## PPP4R1 (Serine/threonine-protein phosphatase 4 regulatory subunit 1) in Homo sapiens [Q8TF05] (entries 1 to 200 of 601)

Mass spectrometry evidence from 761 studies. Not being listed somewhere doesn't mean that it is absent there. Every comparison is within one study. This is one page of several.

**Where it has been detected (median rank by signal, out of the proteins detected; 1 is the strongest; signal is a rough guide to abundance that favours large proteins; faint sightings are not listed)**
• OE19 cells; rank 190 of 3200 (1 study)
• EGI-1 cells; rank 510 of 5800 (1 study)
• cholangiocytes; rank 710 of 7500 (1 study)
• blastocyst; rank 640 of 5800 (1 study)
• germinal vesicle oocytes; rank 750 of 6000 (1 study)
• urothelial cells; rank 870 of 7500 (1 study)
• urothelial cells (Homo sapiens with BK polyomavirus); rank 880 of 7500 (1 study)
• NCI-H660 cells; rank 1100 of 9500 (1 study)
• SCaBER cells; rank 840 of 5400 (1 study)
• LM2 cells; rank 1000 of 7400 (1 study)
• iPSC-derived midbrain progenitor cells; rank 970 of 6700 (1 study)
• 2-cell embryo; rank 950 of 6100 (1 study)
• organotypic epidermis; rank 1000 of 6700 (1 study)
• placenta barrier model; rank 1100 of 7000 (1 study)
• UM-UC-3 cells; rank 840 of 4100 (2 studies, 830 to 850)
• RT-112 cells; rank 680 of 2600 (1 study)
• giant cell tumor of bone cells; rank 1100 of 7000 (1 study)
• breast; rank 1200 of 7300 (1 study)
• cultured breast cell line; rank 1200 of 6900 (1 study)
• hTERT RPE-1 cells; rank 1200 of 7100 (3 studies, 1100 to 2400)
• CHME3 cells; rank 880 of 3800 (1 study)
• NIH:OVCAR-3 cells; rank 1000 of 4900 (1 study)
• HCCLM3 cells; rank 1100 of 5800 (1 study)
• SCC13 cells; rank 950 of 4400 (1 study)
• T24 cells; rank 1300 of 7700 (2 studies, 670 to 1900)
• 1BR3-hTERT cells; rank 1300 of 7400 (1 study)
• RERF-LC-KJ cells; rank 870 of 3300 (1 study)
• 1321N1 cells; rank 1600 of 11000 (1 study)
• DU145 cells; rank 1300 of 6200 (2 studies, 1200 to 1300)
• HFFF-TERT fibroblasts (Homo sapiens with human cytomegalovirus); rank 1300 of 5800 (1 study)
• bronchial epithelial cells (Homo sapiens with Severe acute respiratory syndrome coronavirus 2); rank 1200 of 5400 (1 study)
• MNT-1 cells; rank 1300 of 5800 (2 studies, 1200 to 1400)
• bronchial epithelial cells (Homo sapiens with Severe acute respiratory syndrome-related coronavirus); rank 1300 of 5400 (1 study)
• pancreatic stellate cells; rank 1100 of 4200 (1 study)
• CD34+ hematopoietic stem/progenitor cells; rank 1500 of 7000 (1 study)
• fibroblasts (Homo sapiens with Murine respirovirus); rank 1500 of 7300 (1 study)
• ovarian clear cell carcinoma cells; rank 1400 of 6100 (1 study)
• endothelial colony forming cells; rank 1600 of 8300 (1 study)
• SaOS-2 cells; rank 1500 of 7000 (1 study)
• MDA-MB-468 cells; rank 1400 of 6200 (4 studies, 850 to 2200)
• brain endothelial cells; rank 1700 of 8500 (1 study)
• LGG275 astrocytoma cells; rank 1300 of 5300 (1 study)
• HFFF-TERT fibroblasts; rank 1500 of 6900 (2 studies, 1400 to 1600)
• skin organoid epidermis; rank 1600 of 7100 (1 study)
• limbal epithelial stem cells; rank 1200 of 4100 (1 study)
• NALM-6 cells; rank 1700 of 8100 (1 study)
• lung endothelial cells; rank 1700 of 8500 (1 study)
• HFFF-TERT fibroblasts (Homo sapiens with Vaccinia virus); rank 1600 of 6900 (2 studies, 1500 to 1700)
• colon cancer cells; rank 1500 of 6100 (1 study)
• THP-1 macrophages (Homo sapiens with Vaccinia virus); rank 1600 of 7200 (1 study)
• OV81.2 cells; rank 1600 of 7200 (1 study)
• NCI-H1568 cells; rank 1600 of 7200 (1 study)
• Huh7 cells (Homo sapiens with MERS coronavirus); rank 1600 of 6900 (1 study)
• kidney endothelial cells; rank 1800 of 8500 (1 study)
• cancer cell lines; rank 1600 of 6900 (2 studies, 1600 to 1700)
• ES-2 cells; rank 1400 of 4800 (1 study)
• low-grade serous ovarian cancer cells; rank 1100 of 3400 (1 study)
• iPSC-derived neural cells; rank 1800 of 8300 (1 study)
• cardiac endothelial cells; rank 1800 of 8400 (1 study)
• bronchial epithelial cells; rank 1200 of 3700 (3 studies, 1100 to 2000)
• blood outgrowth endothelial cells; rank 1800 of 8300 (1 study)
• H441 cells; rank 1800 of 7700 (2 studies, 1300 to 2300)
• triple-negative breast cancer cells; rank 970 of 2300 (1 study)
• renal proximal tubular epithelial cells; rank 1800 of 7500 (1 study)
• osteoblasts; rank 1700 of 7100 (1 study)
• LX-2 cells; rank 1700 of 7300 (2 studies, 1400 to 2100)
• liver endothelial cells; rank 1900 of 8400 (1 study)
• luminal progenitor cells; rank 1600 of 5800 (1 study)
• epidermis; rank 900 of 1900 (1 study)
• U251 cells; rank 1500 of 5400 (3 studies, 1500 to 2800)
• OKF6/TERT1 cells; rank 1400 of 4100 (1 study)
• renal proximal tubular epithelial cells (Homo sapiens with BK polyomavirus); rank 1800 of 7500 (1 study)
• MO3.13 cells; rank 1000 of 2400 (2 studies, 240 to 1900)
• choroid plexus organoids; rank 1700 of 6300 (1 study)
• JSQ-3 cells; rank 1200 of 3300 (1 study)
• SQ20B cells; rank 1300 of 3200 (1 study)
• N/TERT keratinocytes; rank 1500 of 4700 (1 study)
• VL-17A cells; rank 1800 of 6100 (1 study)
• MRC-5 cells; rank 1700 of 5900 (1 study)
• U2OS cells; rank 1700 of 5900 (16 studies, middle half 1400 to 1900)
• mesenchymal stem cells; rank 1900 of 6900 (2 studies, 1500 to 2300)
• MRC-5 cells (Homo sapiens with Simian adenovirus Y25 with Severe acute respiratory syndrome coronavirus 2); rank 1800 of 5900 (1 study)
• HUVEC; rank 1800 of 6500 (5 studies, 1800 to 2100)
• mesangial cells; rank 1900 of 6800 (1 study)
• cancer-associated fibroblasts; rank 1900 of 6700 (2 studies, 1500 to 2300)
• sperm; rank 1200 of 2600 (9 studies, middle half 870 to 1400)
• GAMG cells; rank 2000 of 7000 (2 studies, 1900 to 2000)
• dermal lymphatic endothelial cells; rank 1600 of 4600 (1 study)
• aortic endothelial cells; rank 1800 of 6100 (2 studies, 1700 to 2000)
• coronary artery endothelial cells; rank 1600 of 4800 (2 studies, 1500 to 1800)
• SNU-C5 cells (Homo sapiens with Escherichia coli); rank 2300 of 9100 (1 study)
• gingival crevicular fluid (Homo sapiens with microbial community); rank 1200 of 2500 (1 study)
• MEL202 R625G-DEG cells; rank 2100 of 7900 (1 study)
• CaOV3 cells; rank 1700 of 5000 (1 study)
• BJ-5ta cells; rank 1900 of 6400 (1 study)
• NLF cells; rank 1400 of 3600 (1 study)
• brain microvascular endothelial cells; rank 1700 of 4900 (5 studies, 1300 to 2300)
• lymphoma cell lines; rank 2300 of 9100 (1 study)
• OVCAR-8 cells; rank 1900 of 6300 (2 studies, 1200 to 2700)
• intestinal epithelial cell monolayers; rank 1800 of 5500 (1 study)
• bone marrow mesenchymal stem cells; rank 1800 of 5500 (2 studies, 1600 to 2000)
• sputum; rank 1100 of 2200 (2 studies, 1000 to 1300)
• BJ fibroblasts; rank 1200 of 2500 (1 study)
• trophoblast stem cells; rank 1800 of 5200 (2 studies, 1100 to 2400)
• HL-60 cells; rank 1800 of 5500 (4 studies, 1200 to 2600)
• IMR-90 cells; rank 2100 of 7500 (1 study)
• PC-3 cells; rank 1900 of 5800 (10 studies, middle half 1400 to 2300)
• SNU-C5 cells; rank 2200 of 8000 (1 study)
• MCF10A cells; rank 2000 of 6800 (6 studies, 1700 to 3500)
• H1299 cells; rank 2100 of 7300 (3 studies, 1800 to 2200)
• iPSC-derived cardiomyocytes; rank 2000 of 6500 (3 studies, 1800 to 3900)
• MFM223 and MDA-MB-231 cells; rank 2100 of 6900 (1 study)
• keratinocytes; rank 1600 of 4000 (5 studies, 1100 to 2500)
• iPS cells; rank 2100 of 7100 (2 studies, 1800 to 2500)
• liver sinusoidal endothelial cells; rank 2100 of 6800 (1 study)
• OCI-Ly1 cells; rank 2300 of 7900 (1 study)
• Panc 10.05 cells; rank 1900 of 5500 (1 study)
• osteosarcoma cells; rank 2100 of 7100 (1 study)
• iPSC-derived astrocytes (Homo sapiens with JC polyomavirus); rank 2200 of 7600 (1 study)
• medulloblastoma tumor; rank 2300 of 8300 (1 study)
• QBI-293 cells; rank 2100 of 7000 (1 study)
• dermal microvascular endothelial cells; rank 2100 of 6700 (2 studies, 1700 to 2500)
• OVCAR-3 cells; rank 2400 of 8700 (2 studies, 2000 to 2800)
• Ewing sarcoma xenograft tumors (Homo sapiens with Mus musculus); rank 1900 of 5600 (1 study)
• OVSAHO cells; rank 1800 of 5000 (1 study)
• lung microvascular endothelial cells; rank 1800 of 4600 (1 study)
• endothelial cells; rank 1700 of 4300 (1 study)
• OECM-1 cells; rank 2100 of 6700 (1 study)
• lentoid bodies; rank 2500 of 8700 (1 study)
• testis; rank 2000 of 5700 (1 study)
• neutrophils; rank 1500 of 3200 (3 studies, 1500 to 1600)
• A2780 cells; rank 2300 of 7300 (3 studies, 1300 to 3100)
• A549 cells (Homo sapiens with Simian adenovirus Y25 with Severe acute respiratory syndrome coronavirus 2); rank 2100 of 6400 (1 study)
• iPSC-derived macrophages; rank 2300 of 7200 (2 studies, 1900 to 2700)
• platelets; rank 1600 of 3800 (2 studies, 1300 to 2000)
• KBM-7 cells; rank 2300 of 7500 (1 study)
• MDA-MB-231-LM2 cells; rank 2000 of 5600 (1 study)
• IGROV1 cells; rank 1900 of 5200 (1 study)
• U-87 MG cells; rank 2400 of 7900 (2 studies, 2300 to 2500)
• EA.hy926 cells; rank 2400 of 7900 (2 studies, 2300 to 2500)
• MD55A3 cells; rank 2400 of 7700 (1 study)
• induced neurons; rank 2200 of 6700 (4 studies, 2000 to 2700)
• HBEC3-KT cells; rank 1800 of 4600 (1 study)
• differentiated neural progenitor cells; rank 2100 of 5900 (1 study)
• GP2d cells; rank 2200 of 6200 (1 study)
• neural progenitor cells; rank 2400 of 7300 (3 studies, 1900 to 3600)
• HT-29 cells; rank 2500 of 8300 (4 studies, 2300 to 2600)
• Mast97 cells; rank 2600 of 8700 (1 study)
• AsPC-1 cells; rank 2000 of 5300 (2 studies, 1500 to 2500)
• A549 cells (Homo sapiens with Influenza B virus); rank 2000 of 5300 (1 study)
• K562 cells; rank 2200 of 6100 (21 studies, middle half 1700 to 2400)
• blood neutrophils; rank 1800 of 4000 (6 studies, 1400 to 2700)
• esophageal epithelium; rank 1400 of 2500 (1 study)
• THP-1 macrophages; rank 2000 of 5100 (4 studies, 1600 to 2500)
• iPSC-derived endothelial cells; rank 2300 of 6700 (1 study)
• MAST109 cells; rank 2600 of 8700 (1 study)
• fibroblasts (Homo sapiens with human cytomegalovirus); rank 2300 of 6600 (1 study)
• olfactory neuroepithelial cells; rank 1500 of 2900 (1 study)
• AC16 cells; rank 2300 of 6500 (2 studies, 1900 to 2600)
• NT2-D1 cells; rank 2000 of 4800 (1 study)
• MCF7 and T47D cells; rank 2400 of 7400 (1 study)
• BT-474 cells; rank 2200 of 6100 (3 studies, 2000 to 2500)
• HPDE cells; rank 1400 of 2500 (1 study)
• HMy2.C1R cells; rank 2500 of 7700 (1 study)
• myotubes; rank 2000 of 4800 (1 study)
• BLM cells; rank 2500 of 7700 (1 study)
• Panc-1 cells; rank 2300 of 6600 (5 studies, 1600 to 3400)
• A431 cells; rank 2600 of 8000 (2 studies, 2500 to 2600)
• HGEK-16 gingival keratinocytes (Homo sapiens with Aggregatibacter actinomycetemcomitans); rank 1700 of 3300 (1 study)
• neural stem cells; rank 2600 of 8400 (2 studies, 2500 to 2800)
• esophagus; rank 2200 of 5800 (3 studies, 1600 to 2300)
• iPSC-derived astrocytes; rank 2400 of 6900 (2 studies, 1500 to 3300)
• HFF-1 cells; rank 2100 of 5400 (3 studies, 2000 to 3100)
• glioma stem cells; rank 2700 of 8500 (2 studies, 2200 to 3100)
• dermal fibroblasts; rank 2200 of 5800 (7 studies, 430 to 4100)
• SK-BR-3 cells; rank 2200 of 5700 (2 studies, 2100 to 2200)
• MIA PaCa-2 cells; rank 2300 of 6100 (8 studies, middle half 2100 to 2500)
• mammary epithelial and breast cancer cell lines; rank 1900 of 4300 (1 study)
• SK-OV-3 cells; rank 2000 of 4800 (3 studies, 1200 to 2600)
• DLD-1 cells; rank 2400 of 6600 (5 studies, 1700 to 2900)
• SW1990 cells; rank 2400 of 7000 (1 study)
• HT-1080 cells; rank 2300 of 6200 (4 studies, 2200 to 2500)
• medulloblastoma; rank 2600 of 7700 (2 studies, 2300 to 2800)
• PSN1 cells; rank 2800 of 8900 (1 study)
• NB1 cells; rank 2700 of 8300 (2 studies, 2200 to 3200)
• Kasumi-1 cells; rank 2000 of 4500 (3 studies, 1800 to 2800)
• SNU-387 cells; rank 2400 of 6300 (2 studies, 1900 to 2800)
• Caco-2 cells (Homo sapiens with Severe acute respiratory syndrome coronavirus 2); rank 2100 of 5100 (4 studies, 1400 to 2600)
• blood; rank 1700 of 3400 (1 study)
• coronary artery smooth muscle cells; rank 1800 of 3600 (2 studies, 1600 to 2000)
• tumor pericytes; rank 2200 of 5600 (1 study)
• RPTEC/TERT1 cells; rank 1700 of 3300 (2 studies, 1700 to 1800)
• NCI-H292 cells; rank 1400 of 2000 (1 study)
• BxPC-3 cells; rank 1800 of 3400 (2 studies, 1700 to 1800)
• Ewing sarcoma cells; rank 2600 of 7300 (1 study)
• HGEK-16 gingival keratinocytes (Homo sapiens with Aggregatibacter aphrophilus); rank 1800 of 3300 (1 study)
• MDA-MB-231 cells; rank 2100 of 4900 (29 studies, middle half 1800 to 2300)
• HGEK-16 gingival keratinocytes; rank 1700 of 3100 (1 study)
• iPSC-derived neurons; rank 2500 of 6900 (5 studies, 2000 to 4100)
• A549 cells (Homo sapiens with Human adenovirus C serotype 5); rank 2300 of 5600 (1 study)